Title: Cilia proteome of Chlamydomonas reinhardtii fmg1a fmg1b double mutant versus wild type

Cilia were isolated by pH shock from Chlamydomonas reinhardtii strain CC-124 and from a CRISPR/Cas double mutant made in that background. The mutant lacks both isoforms of flagella membrane glycoprotein 1, FMG1A and FMG1B. FMG1A was long assumed not to be expressed, but the study finds it is. These large N-glycosylated, mucin-like membrane proteins form the scale-like outer layer of the ciliary glycocalyx, and without them the cilia are stickier but still glide on surfaces.

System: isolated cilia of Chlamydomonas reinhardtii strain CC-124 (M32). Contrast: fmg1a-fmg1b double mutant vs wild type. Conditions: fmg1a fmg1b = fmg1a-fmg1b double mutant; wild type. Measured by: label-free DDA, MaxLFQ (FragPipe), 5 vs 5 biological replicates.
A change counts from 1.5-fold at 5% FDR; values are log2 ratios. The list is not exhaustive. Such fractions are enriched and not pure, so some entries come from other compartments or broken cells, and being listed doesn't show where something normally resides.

Of 966 proteins tested, 21 were higher and 23 lower in “fmg1a fmg1b” than in “wild type”.

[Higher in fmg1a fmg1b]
- FAP150 Pherophorin-like Flagellar Associated Protein 150  +2.1
- CHLRE_16g669750v5 Uncharacterized protein  +1.7
- CHLRE_13g563006v5 Uncharacterized protein  +1.4
- CHLRE_02g142650v5 Pherophorin domain-containing protein  +1.1
- CHLRE_17g712900v5 Uncharacterized protein  +1.0
- Cre09.g800997_4532.1 __uncharacterized protein__  +0.9
- CHLRE_04g232202v5 Pherophorin domain-containing protein  +0.8
- TST1 Threonyl-tRNA synthetase  +0.8
- FAP364 Flagellar Associated Protein 364 aka Cre12.g543500_4532.1  +0.7
- NDA7 Type-II NADH dehydrogenase aka Cre12.g556228.t1.1  +0.7
- CHLRE_17g706250v5 NB-ARC domain-containing protein  +0.7
- CHLRE_16g688050v5 Uncharacterized protein  +0.7
- POC13 Proteome of centriole protein 13  +0.7

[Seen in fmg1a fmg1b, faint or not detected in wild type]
- CHLRE_02g079450v5 Uncharacterized protein  5/5 replicates
- CHLRE_03g175100v5 PNPLA domain-containing protein  5/5 replicates
- FDH2 Formaldehyde dehydrogenase  4/5 replicates
- PHC4 Pherophorin-chlamydomonas homolog 4 aka Cre12.g549000_4532.1  5/5 replicates
- CHLRE_16g675450v5 Short-chain dehydrogenase/reductase  5/5 replicates
- CHLRE_09g399513v5 Uncharacterized protein  5/5 replicates
- MOT12 Uncharacterized protein  5/5 replicates
- CHLRE_03g170050v5 Uncharacterized protein  5/5 replicates

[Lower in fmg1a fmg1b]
- FAP170 Flagellar Associated Protein 170 aka Cre02.g090050_4532.1 [CHLRE_02g090050v5]  -4.3
- FAP378 Flagellar Associated Protein 378 aka Cre05.g240700.t1.1 [CHLRE_05g240700v5]  -2.0
- CHLRE_09g410600v5 Phosphoprotein phosphatase 2C-related  -1.7
- AGG4 Aggregation 4 [CHLRE_17g738050v5]  -1.1
- CHLRE_12g503600v5 Leucine-Rich Repeat Protein aka Cre12.g503600.t1.2  -1.0
- FEA1 Fe-assimilation protein aka Cre12.g546550_4532.1 [Cre12.g546550.t1.1]  -0.9
- NIS1 Nicastrin [CHLRE_06g294400v5]  -0.9
- ALA2 ATPase aminophospholipid transporter aka Cre12.g536000.t1.2 [CHLRE_12g536000v5]  -0.9
- FAP24 Flagellar Associated Protein 24 aka Cre02.g081050.t1.2 [CHLRE_02g081050v5]  -0.9
- CHLRE_06g255200v5 C-type lectin domain-containing protein  -0.8
- AOF3 Flavin-containing amine oxidase aka Cre06.g272900_4532.1 [Cre06.g272900.t1.2]  -0.8
- FAP346 FAS Domain Flagellar Associated Protein 346 aka Cre12.g492600_4532.1 [CHLRE_12g492600v5]  -0.8
- CHLRE_01g021500v5 Choline transporter-like protein  -0.7
- Cre17.g802036_4532.1 __uncharacterized protein__  -0.7
- TTLL9 Tubulin-Tyrosine Ligase 9 aka Cre17.g699500.t1.2 [CHLRE_17g699500v5]  -0.6
- CHLRE_10g443750v5 Uncharacterized protein  -0.6
- CHLRE_11g467611v5 Uncharacterized protein  -0.6

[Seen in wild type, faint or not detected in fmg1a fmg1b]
- FMG1B Flagella Membrane Glycoprotein 1B aka Cre09.g392867_4532.5  5/5 replicates
- FMG1A Flagella Membrane Glycoprotein 1A aka Cre18.g750047_4532.1  5/5 replicates
- CHLRE_03g152250v5 Uncharacterized protein  4/5 replicates
- CHLRE_10g437000v5 Conserved Protein with YHYH Domain aka Cre10.g437000.t1.2  4/5 replicates
- CHLRE_12g486800v5 Uncharacterized protein  4/5 replicates
- SMY2 Sphingomyelin phosphodiesterase/sphingomylinase aka Cre10.g452900.t1.2  5/5 replicates

Both FMG1B and FMG1A were detected only in wild-type cilia, confirming the double knockout. Several pherophorin-domain proteins, which are extracellular glycoproteins, were higher in mutant cilia, while FAP170 fell sharply. The mutant is a single edited line compared with its parent, so some differences may reflect clonal variation rather than loss of the coat.